**Accsl (Probable inactive 1-aminocyclopropane-1-carboxylate synthase-like protein 2), Mus musculus**

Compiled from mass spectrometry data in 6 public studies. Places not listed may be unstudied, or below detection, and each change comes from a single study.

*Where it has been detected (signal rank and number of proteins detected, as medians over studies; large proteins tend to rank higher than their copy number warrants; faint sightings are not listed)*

MII oocytes	#1000 of 5200 (3 studies, 780 to 1300)
late 1-cell embryo	#1000 of 5200 (2 studies, 680 to 1400)
late 2-cell embryo	#1200 of 5200 (2 studies, 710 to 1800)
1-cell embryo	#820 of 2000 (2 studies, 760 to 890)
2-cell embryo	#840 of 1800 (2 studies, 780 to 900)
metaphase II oocytes	#820 of 1600 (1 study)
oocytes and preimplantation embryos	#1100 of 2600 (1 study)
4-cell embryo	#1600 of 3600 (2 studies, 1300 to 1900)
gonadal white adipocytes	#4600 of 7600 (1 study)

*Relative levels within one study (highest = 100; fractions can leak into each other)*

MII oocytes 100, late 1-cell embryo 91, late 2-cell embryo 69, 4-cell embryo 53, down to blastocyst 3

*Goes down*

cultured early preimplantation embryos of mice; cycloheximide (9 h) vs untreated (9 h): 2.3x (n=2)
cultured early preimplantation embryos of mice; cycloheximide (12 h) vs untreated (12 h): 3x (n=2)
mouse oocytes and preimplantation embryos; morula vs 8-cell embryo: 1.8x (n=3)